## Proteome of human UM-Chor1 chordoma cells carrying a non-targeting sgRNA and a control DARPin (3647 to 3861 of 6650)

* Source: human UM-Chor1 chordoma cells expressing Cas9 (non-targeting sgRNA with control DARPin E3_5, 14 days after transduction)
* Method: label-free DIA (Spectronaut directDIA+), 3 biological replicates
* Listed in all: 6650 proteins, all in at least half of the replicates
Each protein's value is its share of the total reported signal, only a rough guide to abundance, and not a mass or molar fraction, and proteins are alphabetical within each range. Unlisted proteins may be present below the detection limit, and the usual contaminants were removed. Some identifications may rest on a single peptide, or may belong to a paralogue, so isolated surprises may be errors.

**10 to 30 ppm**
* ABHD6 – Monoacylglycerol lipase ABHD6 [Q9BV23]
* ABL2 – Tyrosine-protein kinase ABL2 [P42684]
* ACBD5 – Acyl-CoA-binding domain-containing protein 5 [Q5T8D3]
* ACBD6 – Acyl-CoA-binding domain-containing protein 6 [Q9BR61]
* ADA – Adenosine deaminase [P00813]
* ADGRE5 – Adhesion G protein-coupled receptor E5 [P48960]
* AHCYL1 – S-adenosylhomocysteine hydrolase-like protein 1 [O43865]
* AHNAK2 – Protein AHNAK2 [Q8IVF2]
* AKAP8L – A-kinase anchor protein 8-like [Q9ULX6]
* AKT3 – RAC-gamma serine/threonine-protein kinase [Q9Y243]
* ARFGEF3 – Brefeldin A-inhibited guanine nucleotide-exchange protein 3 [Q5TH69]
* ARFIP1 – Arfaptin-1 [P53367]
* ARGLU1 – Arginine and glutamate-rich protein 1 [Q9NWB6]
* ARHGEF7 – Rho guanine nucleotide exchange factor 7 [Q14155]
* ASCC2 – Activating signal cointegrator 1 complex subunit 2 [Q9H1I8]
* ATPAF2 – ATP synthase mitochondrial F1 complex assembly factor 2 [Q8N5M1]
* BET1 – BET1 homolog [O15155]
* CADPS2 – Calcium-dependent secretion activator 2 [Q86UW7]
* CARD19 – Caspase recruitment domain-containing protein 19 [Q96LW7]
* CASK – Peripheral plasma membrane protein CASK [O14936]
* CC2D1B – Coiled-coil and C2 domain-containing protein 1B [Q5T0F9]
* CCDC141 – Coiled-coil domain-containing protein 141 [Q6ZP82]
* CCNL1 – Cyclin-L1 [Q9UK58]
* CCS – Copper chaperone for superoxide dismutase [O14618]
* CD2BP2 – CD2 antigen cytoplasmic tail-binding protein 2 [O95400]
* CDC27 – Cell division cycle protein 27 homolog [P30260]
* CHD2 – Chromodomain-helicase-DNA-binding protein 2 [O14647]
* CHML – Rab proteins geranylgeranyltransferase component A 2 [P26374]
* CHMP7 – Charged multivesicular body protein 7 [Q8WUX9]
* CLCC1 – Chloride channel CLIC-like protein 1 [Q96S66]
* CMTM3 – CKLF-like MARVEL transmembrane domain-containing protein 3 [Q96MX0]
* COG6 – Conserved oligomeric Golgi complex subunit 6 [Q9Y2V7]
* COMMD1 – COMM domain-containing protein 1 [Q8N668]
* COMMD10 – COMM domain-containing protein 10 [Q9Y6G5]
* COX19 – Cytochrome c oxidase assembly protein COX19 [Q49B96]
* CSNK1D – Casein kinase I isoform delta [P48730]
* DAPK2 – Death-associated protein kinase 2 [Q9UIK4]
* DCLK2 – Serine/threonine-protein kinase DCLK2 [Q8N568]
* DCUN1D1 – DCN1-like protein 1 [Q96GG9]
* DENND3 – DENN domain-containing protein 3 [A2RUS2]
* DOCK6 – Dedicator of cytokinesis protein 6 [Q96HP0]
* DPYSL3 – Dihydropyrimidinase-related protein 3 [Q14195]
* EFEMP1 – EGF-containing fibulin-like extracellular matrix protein 1 [Q12805]
* EHBP1 – EH domain-binding protein 1 [Q8NDI1]
* ERF – ETS domain-containing transcription factor ERF [P50548]
* FAM114A1 – Protein NOXP20 [Q8IWE2]
* FAM3A – Protein FAM3A [P98173]
* FAS – Tumor necrosis factor receptor superfamily member 6 [P25445]
* FKBP14 – Peptidyl-prolyl cis-trans isomerase FKBP14 [Q9NWM8]
* FOXRED1 – FAD-dependent oxidoreductase domain-containing protein 1 [Q96CU9]
* GALK2 – N-acetylgalactosamine kinase [Q01415]
* GATAD2A – Transcriptional repressor p66-alpha [Q86YP4]
* GDAP2 – Ganglioside-induced differentiation-associated protein 2 [Q9NXN4]
* GDF15 – Growth/differentiation factor 15 [Q99988]
* GGA1 – ADP-ribosylation factor-binding protein GGA1 [Q9UJY5]
* GIT1 – ARF GTPase-activating protein GIT1 [Q9Y2X7]
* GLT8D1 – Glycosyltransferase 8 domain-containing protein 1 [Q68CQ7]
* GOLPH3L – Golgi phosphoprotein 3-like [Q9H4A5]
* GPSM1 – G-protein-signaling modulator 1 [Q86YR5]
* GTF2E2 – Transcription initiation factor IIE subunit beta [P29084]
* GTF3C2 – General transcription factor 3C polypeptide 2 [Q8WUA4]
* GTF3C3 – General transcription factor 3C polypeptide 3 [Q9Y5Q9]
* GXYLT1 – Glucoside xylosyltransferase 1 [Q4G148]
* HECTD3 – E3 ubiquitin-protein ligase HECTD3 [Q5T447]
* HOMER3 – Homer protein homolog 3 [Q9NSC5]
* HPS3 – BLOC-2 complex member HPS3 [Q969F9]
* IFIH1 – Interferon-induced helicase C domain-containing protein 1 [Q9BYX4]
* IFT25 – Intraflagellar transport protein 25 homolog [Q9Y547]
* IMPACT – Protein IMPACT [Q9P2X3]
* INPP5F – Phosphatidylinositide phosphatase SAC2 [Q9Y2H2]
* INTS1 – Integrator complex subunit 1 [Q8N201]
* IPO8 – Importin-8 [O15397]
* ITGA6 – Integrin alpha-6 [P23229]
* ITGB3 – Integrin beta-3 [P05106]
* IVNS1ABP – Influenza virus NS1A-binding protein [Q9Y6Y0]
* KIF13A – Kinesin-like protein KIF13A [Q9H1H9]
* KIF21A – Kinesin-like protein KIF21A [Q7Z4S6]
* L2HGDH – L-2-hydroxyglutarate dehydrogenase, mitochondrial [Q9H9P8]
* LAMTOR2 – Ragulator complex protein LAMTOR2 [Q9Y2Q5]
* LARP4 – La-related protein 4 [Q71RC2]
* LGALS8 – Galectin-8 [O00214]
* LMBRD1 – Lysosomal cobalamin transport escort protein LMBD1 [Q9NUN5]
* LPGAT1 – Acyl-CoA:lysophosphatidylglycerol acyltransferase 1 [Q92604]
* LRRN2 – Leucine-rich repeat neuronal protein 2 [O75325]
* LSM1 – U6 snRNA-associated Sm-like protein LSm1 [O15116]
* LSM14B – Protein LSM14 homolog B [Q9BX40]
* LSM3 – U6 snRNA-associated Sm-like protein LSm3 [P62310]
* MAD1L1 – Mitotic spindle assembly checkpoint protein MAD1 [Q9Y6D9]
* MADD – MAP kinase-activating death domain protein [Q8WXG6]
* MAGT1 – Dolichyl-diphosphooligosaccharide--protein glycosyltransferase subunit MAGT1 [Q9H0U3]
* MET – Hepatocyte growth factor receptor [P08581]
* METTL13 – eEF1A lysine and N-terminal methyltransferase [Q8N6R0]
* MFN2 – Mitofusin-2 [O95140]
* MKKS – Alternative protein MKKS [Q9HB66]
* MOCS2 – Molybdopterin synthase catalytic subunit [O96007]
* MON1A – Vacuolar fusion protein MON1 homolog A [Q86VX9]
* MON1B – Vacuolar fusion protein MON1 homolog B [Q7L1V2]
* MRM3 – rRNA methyltransferase 3, mitochondrial [Q9HC36]
* MRPL32 – Large ribosomal subunit protein bL32m [Q9BYC8]
* MRPS15 – Small ribosomal subunit protein uS15m [P82914]
* MRPS6 – Small ribosomal subunit protein bS6m [P82932]
* MTX1 – Metaxin-1 [Q13505]
* MYO1B – Unconventional myosin-Ib [O43795]
* MYO5A – Unconventional myosin-Va [Q9Y4I1]
* NAA20 – N-alpha-acetyltransferase 20 [P61599]
* NATD1 – Protein NATD1 [Q8N6N6]
* NBR1 – Next to BRCA1 gene 1 protein [Q14596]
* NCAPH – Condensin complex subunit 2 [Q15003]
* NCOA5 – Nuclear receptor coactivator 5 [Q9HCD5]
* NFKBIB – NF-kappa-B inhibitor beta [Q15653]
* NKIRAS2 – NF-kappa-B inhibitor-interacting Ras-like protein 2 [Q9NYR9]
* NME3 – Nucleoside diphosphate kinase 3 [Q13232]
* NME6 – Nucleoside diphosphate kinase 6 [O75414]
* NMT2 – Glycylpeptide N-tetradecanoyltransferase 2 [O60551]
* NOP14 – Nucleolar protein 14 [P78316]
* NUB1 – NEDD8 ultimate buster 1 [Q9Y5A7]
* NUCB1 – Nucleobindin-1 [Q02818]
* NUP50 – Nuclear pore complex protein Nup50 [Q9UKX7]
* OGFOD3 – 2-oxoglutarate and iron-dependent oxygenase domain-containing protein 3 [Q6PK18]
* OSBPL2 – Oxysterol-binding protein-related protein 2 [Q9H1P3]
* OTUD4 – OTU domain-containing protein 4 [Q01804]
* PCCA – Propionyl-CoA carboxylase alpha chain, mitochondrial [P05165]
* PDCL – Phosducin-like protein [Q13371]
* PDPK1 – 3-phosphoinositide-dependent protein kinase 1 [O15530]
* PEX16 – Peroxisomal membrane protein PEX16 [Q9Y5Y5]
* PFDN5 – Prefoldin subunit 5 [Q99471]
* PI4K2B – Phosphatidylinositol 4-kinase type 2-beta [Q8TCG2]
* PLGRKT – Plasminogen receptor (KT) [Q9HBL7]
* PLS1 – Plastin-1 [Q14651]
* PNMA2 – Paraneoplastic antigen Ma2 [Q9UL42]
* PNPLA8 – Calcium-independent phospholipase A2-gamma [Q9NP80]
* PPP1R12C – Protein phosphatase 1 regulatory subunit 12C [Q9BZL4]
* PRPF38A – Pre-mRNA-splicing factor 38A [Q8NAV1]
* PTGR2 – Prostaglandin reductase 2 [Q8N8N7]
* PTMS – Parathymosin [P20962]
* PTPRF – Receptor-type tyrosine-protein phosphatase F [P10586]
* PXN – Paxillin [P49023]
* QTRT2 – Queuine tRNA-ribosyltransferase accessory subunit 2 [Q9H974]
* RAP1GDS1 – Rap1 GTPase-GDP dissociation stimulator 1 [P52306]
* RAVER1 – Ribonucleoprotein PTB-binding 1 [Q8IY67]
* RCE1 – CAAX prenyl protease 2 [Q9Y256]
* RDH13 – Retinol dehydrogenase 13 [Q8NBN7]
* RFC1 – Replication factor C subunit 1 [P35251]
* RHOBTB3 – Rho-related BTB domain-containing protein 3 [O94955]
* RHOT2 – Mitochondrial Rho GTPase 2 [Q8IXI1]
* RIOX2 – Ribosomal oxygenase 2 [Q8IUF8]
* RNF149 – E3 ubiquitin-protein ligase RNF149 [Q8NC42]
* RNF20 – E3 ubiquitin-protein ligase BRE1A [Q5VTR2]
* RNF31 – E3 ubiquitin-protein ligase RNF31 [Q96EP0]
* RNF40 – E3 ubiquitin-protein ligase BRE1B [O75150]
* RPAP3 – RNA polymerase II-associated protein 3 [Q9H6T3]
* RPIA – Ribose-5-phosphate isomerase [P49247]
* RPP25L – Ribonuclease P protein subunit p25-like protein [Q8N5L8]
* RRAGA – Ras-related GTP-binding protein A [Q7L523]
* RRP7A – Ribosomal RNA-processing protein 7 homolog A [Q9Y3A4]
* S100A1 – Protein S100-A1 [P23297]
* SCLY – Selenocysteine lyase [Q96I15]
* SCO2 – Protein SCO2 homolog, mitochondrial [O43819]
* SH3BGRL – Adapter SH3BGRL [O75368]
* SHB – SH2 domain-containing adapter protein B [Q15464]
* SHROOM2 – Protein Shroom2 [Q13796]
* SLC12A7 – Solute carrier family 12 member 7 [Q9Y666]
* SLC26A11 – Sodium-independent sulfate anion transporter [Q86WA9]
* SLC35A2 – UDP-galactose translocator [P78381]
* SLC49A4 – Solute carrier family 49 member 4 [Q96SL1]
* SLC4A2 – Anion exchange protein 2 [P04920]
* SLC9A1 – Sodium/hydrogen exchanger 1 [P19634]
* SNX24 – Sorting nexin-24 [Q9Y343]
* SOS1 – Son of sevenless homolog 1 [Q07889]
* SPRY2 – Protein sprouty homolog 2 [O43597]
* STAM – Signal transducing adapter molecule 1 [Q92783]
* STRN3 – Striatin-3 [Q13033]
* STX16 – Syntaxin-16 [O14662]
* TACC1 – Transforming acidic coiled-coil-containing protein 1 [O75410]
* TBC1D10B – TBC1 domain family member 10B [Q4KMP7]
* TDP2 – Tyrosyl-DNA phosphodiesterase 2 [O95551]
* TDRD7 – Tudor domain-containing protein 7 [Q8NHU6]
* TGFB1 – Transforming growth factor beta-1 proprotein [P01137]
* TGFBRAP1 – Transforming growth factor-beta receptor-associated protein 1 [Q8WUH2]
* TIMM21 – Mitochondrial import inner membrane translocase subunit Tim21 [Q9BVV7]
* TMA16 – Translation machinery-associated protein 16 [Q96EY4]
* TMEM19 – Transmembrane protein 19 [Q96HH6]
* TMEM223 – Transmembrane protein 223 [A0PJW6]
* TMEM237 – Transmembrane protein 237 [Q96Q45]
* TMEM263 – Transmembrane protein 263 [Q8WUH6]
* TMEM30A – Cell cycle control protein 50A [Q9NV96]
* TMEM38B – Trimeric intracellular cation channel type B [Q9NVV0]
* TMEM9B – Transmembrane protein 9B [Q9NQ34]
* TOP2A – DNA topoisomerase 2-alpha [P11388]
* TP53BP1 – TP53-binding protein 1 [Q12888]
* TPR – Nucleoprotein TPR [P12270]
* TRAPPC11 – Trafficking protein particle complex subunit 11 [Q7Z392]
* TRIM38 – E3 ubiquitin-protein ligase TRIM38 [O00635]
* TRUB1 – Pseudouridylate synthase TRUB1 [Q8WWH5]
* TSPAN4 – Tetraspanin-4 [O14817]
* TSSC4 – U5 small nuclear ribonucleoprotein TSSC4 [Q9Y5U2]
* TTI1 – TELO2-interacting protein 1 homolog [O43156]
* TUBGCP3 – Gamma-tubulin complex component 3 [Q96CW5]
* UBE2G1 – Ubiquitin-conjugating enzyme E2 G1 [P62253]
* UBQLN2 – Ubiquilin-2 [Q9UHD9]
* UBXN6 – UBX domain-containing protein 6 [Q9BZV1]
* UQCC1 – Ubiquinol-cytochrome c reductase complex assembly factor 1 [Q9NVA1]
* UQCC2 – Ubiquinol-cytochrome c reductase complex assembly factor 2 [Q9BRT2]
* URB1 – Nucleolar pre-ribosomal-associated protein 1 [O60287]
* URB2 – Unhealthy ribosome biogenesis protein 2 homolog [Q14146]
* UTP18 – U3 small nucleolar RNA-associated protein 18 homolog [Q9Y5J1]
* UTP3 – Something about silencing protein 10 [Q9NQZ2]
* WDR91 – WD repeat-containing protein 91 [A4D1P6]
* WIPI1 – WD repeat domain phosphoinositide-interacting protein 1 [Q5MNZ9]
* XAB2 – Pre-mRNA-splicing factor SYF1 [Q9HCS7]
* XYLT1 – Xylosyltransferase 1 [Q86Y38]
* YAP1 – Transcriptional coactivator YAP1 [P46937]
* YES1 – Tyrosine-protein kinase Yes [P07947]
* YRDC – Threonylcarbamoyl-AMP synthase [Q86U90]
* ZC3H4 – Zinc finger CCCH domain-containing protein 4 [Q9UPT8]